# A0A480UPA5 – Guanine nucleotide-binding protein G(s) subunit alpha in Sus scrofa

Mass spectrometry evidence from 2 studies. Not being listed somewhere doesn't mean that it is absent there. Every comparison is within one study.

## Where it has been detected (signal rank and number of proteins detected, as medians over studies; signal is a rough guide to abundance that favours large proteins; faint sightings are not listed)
* vocal fold — no. 580 of 1600 (1 study)
* heart — no. 580 of 1400 (1 study)
* small intestine submucosa — no. 580 of 1300 (1 study)